SLC25A5 (ADP/ATP translocase 2), Homo sapiens [P05141] (entries 1 to 249 of 1245)

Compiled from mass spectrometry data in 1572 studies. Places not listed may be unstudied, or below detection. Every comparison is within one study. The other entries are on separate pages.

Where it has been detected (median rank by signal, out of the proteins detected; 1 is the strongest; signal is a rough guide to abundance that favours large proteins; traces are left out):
* OV231 cells; no. 4 of 7200 (1 study)
* PEO1 cells; no. 4 of 6300 (1 study)
* NCI-H660 cells; no. 14 of 9500 (1 study)
* pheochromocytoma cells; no. 9 of 3600 (1 study)
* CD8+ CAR-T cells; no. 12 of 6400 (1 study)
* CD4+ CAR-T cells; no. 14 of 5100 (1 study)
* OV81.2 cells; no. 22 of 7200 (1 study)
* Merkel cell carcinoma xenograft tumor (Homo sapiens with Mus musculus); no. 27 of 11000 (1 study)
* H441 cells; no. 24 of 7600 (3 studies, 23 to 36)
* prostate cancer cells; no. 26 of 7100 (3 studies, 12 to 120)
* gastric tumor tissue; no. 14 of 1500 (1 study)
* MDA-MB-415 cells; no. 27 of 4000 (1 study)
* KM12SM cells; no. 35 of 6700 (1 study)
* 143B cells; no. 30 of 4500 (1 study)
* SF188 cells; no. 24 of 2800 (1 study)
* WM239A cells; no. 39 of 7200 (1 study)
* KM12C cells; no. 38 of 6800 (1 study)
* colon goblet cells; no. 39 of 6800 (1 study)
* cultured cancer cells; no. 44 of 8300 (1 study)
* N/TERT-1 keratinocytes; no. 40 of 6900 (1 study)
* WaGa cells (Homo sapiens with Merkel cell polyomavirus); no. 32 of 4200 (1 study)
* OVCAR-3 cells; no. 43 of 7300 (3 studies, 5 to 140)
* DKFZ-BT66 cells; no. 41 of 5700 (1 study)
* trophectoderm-like cells; no. 51 of 8600 (1 study)
* pancreatic islets; no. 42 of 5800 (2 studies, 33 to 51)
* LNCaP cells; no. 36 of 4000 (7 studies, 19 to 490)
* OE19 cells; no. 33 of 3200 (1 study)
* D283 Med cells; no. 59 of 9600 (1 study)
* lung fibroblasts on scaffold; no. 12 of 390 (1 study)
* glioma stem cells; no. 51 of 7000 (3 studies, 10 to 140)
* MKN45 cells; no. 30 of 2400 (1 study)
* cholangiocytes; no. 54 of 7500 (1 study)
* transplanted colon organoids; no. 43 of 4700 (1 study)
* LGG275 astrocytoma cells; no. 47 of 5300 (1 study)
* MFM223 and MDA-MB-231 cells; no. 54 of 6900 (1 study)
* bladder cancer cell lines; no. 47 of 4900 (1 study)
* prostate cancer organoids; no. 57 of 7100 (1 study)
* HSC-6 cells; no. 39 of 3200 (1 study)
* HT-29 cells; no. 58 of 7100 (6 studies, 8 to 940)
* HEK293A cells; no. 47 of 4400 (1 study)
* SCC-25 cells; no. 42 of 3300 (1 study)
* HepaRG cells; no. 35 of 2200 (3 studies, 27 to 340)
* SW480 cells; no. 62 of 6700 (8 studies, middle half 36 to 120)
* iPSC-derived cardioids; no. 52 of 4600 (1 study)
* Purkinje cells; no. 45 of 3400 (1 study)
* SW1463 cells; no. 72 of 8600 (1 study)
* patient-derived tumoroids; no. 64 of 6600 (1 study)
* AC16 cells; no. 64 of 6500 (2 studies, 33 to 94)
* JeKo-1 cells; no. 59 of 5500 (1 study)
* H4 neuroglioma cells; no. 48 of 3500 (1 study)
* PC-3 cells; no. 59 of 5200 (9 studies, middle half 41 to 160)
* gingival epithelial cells; no. 28 of 1100 (1 study)
* cardiac microtissue; no. 48 of 3300 (1 study)
* HEK293T cells (Homo sapiens with Severe acute respiratory syndrome coronavirus 2); no. 61 of 5200 (1 study)
* SiHa cells (Homo sapiens with Human papillomavirus type 16); no. 53 of 3900 (1 study)
* jejunal enterocytes; no. 67 of 6200 (1 study)
* H460 cells; no. 59 of 4800 (2 studies, 31 to 87)
* patient-derived glioblastoma cells; no. 55 of 4100 (1 study)
* HCCLM3 cells; no. 66 of 5800 (1 study)
* KYSE-270 cells; no. 79 of 8300 (1 study)
* terminal ileum; no. 34 of 1500 (1 study)
* epithelial cells; no. 47 of 2900 (1 study)
* A549 cells (Homo sapiens with Influenza A virus); no. 75 of 7100 (4 studies, 39 to 98)
* RMG-1 cells; no. 45 of 2500 (1 study)
* AGS cells; no. 67 of 5300 (3 studies, 42 to 74)
* AMO-1 cells; no. 58 of 3900 (2 studies)
* HK-2 cells; no. 64 of 4600 (2 studies, 45 to 84)
* skin-derived mast cells; no. 61 of 4100 (1 study)
* parietal cortex; no. 59 of 3700 (1 study)
* U251 cells; no. 72 of 5400 (3 studies, 49 to 91)
* H1975 cells; no. 54 of 3000 (1 study)
* DKFZ-BT40 cells; no. 74 of 5600 (1 study)
* skin organoid epidermis; no. 83 of 7100 (1 study)
* U-87 MG cells; no. 72 of 5200 (4 studies, 37 to 130)
* NUGC-4 cells; no. 48 of 2300 (1 study)
* JHOC-5 cells; no. 84 of 6900 (2 studies, 19 to 150)
* EA.hy926 cells; no. 90 of 7900 (2 studies, 62 to 120)
* SW620 cells; no. 74 of 5000 (6 studies, 24 to 700)
* iPSC-derived astrocytes (Homo sapiens with JC polyomavirus); no. 91 of 7600 (1 study)
* UPMM3 cells; no. 60 of 3200 (1 study)
* gastric tumor tissue immune cells; no. 43 of 1600 (1 study)
* heart; no. 56 of 2800 (5 studies, 20 to 250)
* MDA-MB-435 cells; no. 48 of 2000 (1 study)
* Ishikawa cells; no. 78 of 5400 (2 studies, 51 to 110)
* Flp-In T-REx 293 cells; no. 100 of 8300 (1 study)
* A2780 cells; no. 94 of 7300 (3 studies, 44 to 220)
* occipital cortex; no. 68 of 3800 (1 study)
* OSU-CLL cells; no. 32 of 840 (1 study)
* epidermal keratinocytes; no. 60 of 2900 (3 studies, 42 to 790)
* skeletal muscle; no. 59 of 2700 (11 studies, middle half 52 to 1100)
* MCF7 cells; no. 72 of 4000 (35 studies, middle half 41 to 190)
* iPSC-derived macrophages; no. 76 of 4500 (4 studies, 14 to 410)
* ABC-1 cells; no. 66 of 3300 (1 study)
* stem cell-derived cerebral organoids; no. 86 of 5600 (1 study)
* A549 cells (Homo sapiens with Influenza B virus); no. 85 of 5300 (1 study)
* PL45 cells; no. 58 of 2500 (1 study)
* craniopharyngioma; no. 70 of 3600 (1 study)
* MDA-MB-468 cells; no. 92 of 6200 (4 studies, 37 to 140)
* liver spheroids; no. 71 of 3700 (2 studies, 55 to 87)
* proximal colon; no. 46 of 1600 (1 study)
* iPSC-derived myoblasts; no. 89 of 5700 (1 study)
* 1411H cells; no. 54 of 2100 (1 study)
* VM-Cub-1 cells; no. 58 of 2400 (1 study)
* OMM2.3 cells; no. 68 of 3300 (1 study)
* leukemic stem/progenitor cells; no. 100 of 7800 (1 study)
* cultured adipocytes; no. 92 of 6000 (1 study)
* ChiPS4 cells; no. 74 of 3900 (1 study)
* iPSC-derived dopaminergic neurons; no. 110 of 8800 (1 study)
* HepG2 cells; no. 94 of 6000 (20 studies, middle half 56 to 270)
* UPMM2 cells; no. 66 of 3000 (1 study)
* PC-3 and PC-3M cells; no. 62 of 2600 (1 study)
* CHP-212 cells; no. 53 of 1900 (1 study)
* KCNR cells; no. 120 of 8700 (1 study)
* SK-MEL-2 cells; no. 100 of 6600 (1 study)
* ovarian tumor; no. 110 of 7300 (3 studies, 48 to 700)
* mobilized peripheral blood CD34+ cells; no. 110 of 8300 (1 study)
* A549 cells (Homo sapiens with Human adenovirus C serotype 5); no. 94 of 5600 (1 study)
* MNT-1 cells; no. 96 of 5800 (2 studies, 24 to 170)
* U2OS cells; no. 93 of 5400 (17 studies, middle half 77 to 270)
* anterior lens capsule; no. 94 of 5500 (1 study)
* kidney cortex; no. 88 of 4600 (2 studies, 18 to 160)
* RD cells; no. 110 of 7700 (2 studies, 52 to 180)
* distal colon; no. 52 of 1600 (1 study)
* 2-cell embryo; no. 100 of 6100 (1 study)
* cardiac organoids; no. 96 of 5200 (2 studies, 31 to 160)
* UM-UC-3 cells; no. 86 of 4100 (2 studies, 50 to 120)
* KBM-7 cells; no. 120 of 7500 (1 study)
* germinal vesicle oocytes; no. 100 of 6000 (1 study)
* iPSC-derived cardiomyocytes; no. 100 of 6000 (7 studies, 19 to 2700)
* OMM2.5 cells; no. 79 of 3400 (1 study)
* RH36 cells; no. 89 of 4300 (1 study)
* CaOV3 cells; no. 97 of 5000 (1 study)
* T47D cells; no. 90 of 4300 (8 studies, middle half 66 to 250)
* HCC1937 cells; no. 89 of 4100 (1 study)
* breast cell lines; no. 68 of 2300 (1 study)
* HBLAK cells; no. 69 of 2400 (1 study)
* differentiated neural progenitor cells; no. 110 of 5900 (1 study)
* intrahepatic cholangiocarcinoma cell lines; no. 74 of 2700 (1 study)
* UPMD2 cells; no. 81 of 3200 (1 study)
* HPAF-II cells; no. 90 of 3800 (2 studies, 64 to 120)
* tumor-associated macrophages; no. 99 of 4700 (2 studies, 93 to 100)
* CD4+ T cells; no. 100 of 5200 (4 studies, 10 to 710)
* lung adenocarcinoma cells; no. 110 of 5600 (3 studies, 49 to 520)
* proximal tubular epithelial cells; no. 120 of 6400 (1 study)
* NT2-D1 cells; no. 100 of 4800 (1 study)
* OVSAHO cells; no. 100 of 5000 (1 study)
* brain microvascular endothelial cells; no. 100 of 4900 (5 studies, 60 to 240)
* LPS141 cells; no. 120 of 6600 (1 study)
* organotypic epidermis; no. 120 of 6700 (1 study)
* ascending colon; no. 71 of 2300 (1 study)
* brain endothelial cells; no. 140 of 8500 (1 study)
* Huh-7 Lunet cells; no. 78 of 2700 (1 study)
* MAST109 cells; no. 140 of 8700 (1 study)
* iPSC-derived midbrain dopaminergic neurons; no. 120 of 6800 (2 studies, 98 to 150)
* Mast97 cells; no. 150 of 8700 (1 study)
* HEK293T cells; no. 110 of 5100 (46 studies, middle half 52 to 250)
* MEL202 R625G-DEG cells; no. 140 of 7900 (1 study)
* primary hepatocytes; no. 110 of 4900 (3 studies, 82 to 200)
* colon; no. 110 of 4300 (9 studies, middle half 88 to 270)
* brain organoids (Homo sapiens with Oropouche virus); no. 120 of 5200 (1 study)
* HFE145 cells; no. 80 of 2400 (1 study)
* Huh7 xenograft tumor (Homo sapiens with Mus musculus); no. 110 of 4400 (1 study)
* gastric tumor stroma; no. 65 of 1500 (1 study)
* low-grade serous ovarian carcinoma cell lines; no. 120 of 5500 (1 study)
* HEK293 cells; no. 120 of 5100 (49 studies, middle half 73 to 290)
* KGN cells; no. 110 of 4100 (3 studies, 86 to 130)
* BT-20 cells; no. 130 of 6000 (2 studies, 22 to 240)
* brain; no. 120 of 4700 (5 studies, 68 to 1000)
* Hs 578T cells; no. 130 of 5800 (1 study)
* melanoma; no. 130 of 6100 (2 studies, 110 to 160)
* CuFi-5 cells; no. 100 of 3700 (1 study)
* lung endothelial cells; no. 160 of 8500 (1 study)
* LX-2 cells; no. 150 of 7300 (2 studies, 71 to 220)
* OPM-2 cells; no. 150 of 8100 (1 study)
* small intestine epithelium; no. 51 of 890 (1 study)
* CHLA-266 cells; no. 91 of 2700 (1 study)
* sensorimotor cortex; no. 100 of 3200 (1 study)
* substantia nigra; no. 100 of 3200 (4 studies, 44 to 490)
* Huh1 cells; no. 140 of 5900 (2 studies, 86 to 190)
* A549 cells; no. 140 of 6200 (32 studies, middle half 66 to 200)
* VL-17A cells; no. 140 of 6100 (1 study)
* HEL cells; no. 130 of 5500 (1 study)
* SW1710 cells; no. 91 of 2500 (1 study)
* liver endothelial cells; no. 170 of 8400 (1 study)
* metastatic pancreatic ductal adenocarcinoma tumor; no. 150 of 7000 (1 study)
* astrocytes; no. 120 of 4000 (3 studies, 48 to 620)
* limbal epithelial stem cells; no. 120 of 4100 (1 study)
* HaCaT cells; no. 88 of 2300 (10 studies, middle half 78 to 160)
* 92-1 cells; no. 100 of 2900 (1 study)
* A549 cells (Homo sapiens with Simian adenovirus Y25 with Severe acute respiratory syndrome coronavirus 2); no. 150 of 6400 (1 study)
* perirhinal cortex; no. 130 of 4900 (1 study)
* 22Rv1 cells; no. 130 of 5100 (8 studies, middle half 40 to 320)
* blastocyst; no. 140 of 5800 (1 study)
* colon organoids; no. 110 of 3300 (3 studies, 40 to 380)
* Calu-3 cells; no. 160 of 7400 (2 studies, 150 to 180)
* HPDE cells; no. 94 of 2500 (1 study)
* HFF cells infected with parasites (Toxoplasma gondii with Homo sapiens); no. 120 of 4000 (1 study)
* H4 cells; no. 140 of 5100 (1 study)
* K562 cells; no. 150 of 6000 (22 studies, middle half 68 to 420)
* A375R cells; no. 140 of 5600 (1 study)
* colon cancer cells; no. 150 of 6100 (1 study)
* kidney tubulointerstitium; no. 160 of 6800 (1 study)
* MIA PaCa-2 cells; no. 140 of 4900 (11 studies, middle half 82 to 220)
* RERF-LC-KJ cells; no. 110 of 3300 (1 study)
* kidney endothelial cells; no. 180 of 8500 (1 study)
* monocyte-derived dendritic cells; no. 91 of 2100 (1 study)
* PANC-1 cells; no. 120 of 3700 (8 studies, middle half 79 to 160)
* TT cells; no. 180 of 8100 (1 study)
* A375 cells; no. 150 of 5600 (16 studies, middle half 90 to 540)
* temporal lobe; no. 120 of 3800 (1 study)
* SupT1 cells; no. 96 of 2300 (1 study)
* PSN1 cells; no. 190 of 8900 (1 study)
* MOLM-13 cells; no. 140 of 4800 (4 studies, 37 to 910)
* SEM cells; no. 180 of 8100 (1 study)
* intestine; no. 100 of 2400 (2 studies, 42 to 160)
* entorhinal cortex; no. 140 of 4800 (1 study)
* A549-hACE2 cells; no. 170 of 6700 (1 study)
* macrophages; no. 120 of 3600 (2 studies, 72 to 180)
* pancreas; no. 120 of 3600 (6 studies, 77 to 860)
* CA1 region of hippocampus; no. 150 of 5300 (1 study)
* middle temporal gyrus; no. 120 of 3200 (1 study)
* A549-hACE2 cells (Homo sapiens with Severe acute respiratory syndrome coronavirus 2); no. 170 of 6700 (1 study)
* temporal cortex; no. 160 of 5300 (1 study)
* oral squamous cell carcinoma; no. 140 of 4600 (1 study)
* C-28/I2 cells; no. 130 of 3800 (1 study)
* NIH:OVCAR-3 cells; no. 150 of 4900 (1 study)
* hippocampal graft (Homo sapiens with Mus musculus); no. 190 of 7600 (1 study)
* umbilical vein endothelial cells; no. 140 of 4100 (6 studies, 60 to 330)
* esophageal epithelium; no. 110 of 2500 (1 study)
* low-grade serous ovarian cancer cells; no. 130 of 3400 (1 study)
* NT2 cells; no. 170 of 6100 (2 studies, 61 to 280)
* differentiated neurons; no. 120 of 3200 (1 study)
* hCMEC/D3 cells; no. 160 of 5500 (2 studies, 51 to 280)
* bone marrow stromal stem cells; no. 140 of 3700 (1 study)
* MV4-11 cells; no. 180 of 6300 (6 studies, 25 to 780)
* teratoma; no. 130 of 3400 (1 study)
* low-density neutrophils; no. 130 of 3200 (1 study)
* NCI-H1650 cells; no. 130 of 3300 (1 study)
* ReN-derived astrocytes; no. 110 of 2300 (1 study)
* thyroid gland; no. 140 of 4000 (3 studies, 110 to 1200)
* cardiac endothelial cells; no. 210 of 8400 (1 study)
* blood outgrowth endothelial cells; no. 210 of 8300 (1 study)
* RKO cells; no. 170 of 5600 (8 studies, middle half 130 to 310)
* monocyte-derived macrophages; no. 140 of 3400 (11 studies, middle half 44 to 220)
* HFFF2 cells (Homo sapiens with Human betaherpesvirus 5); no. 190 of 6800 (1 study)
* ERα-CALUX cells; no. 160 of 4700 (1 study)
* BEAS-2B cells; no. 170 of 5100 (2 studies, 120 to 210)
* Calu-3 cells (Homo sapiens with Severe acute respiratory syndrome coronavirus 2); no. 200 of 7400 (4 studies, 37 to 530)
* LP-1 cells; no. 210 of 8100 (1 study)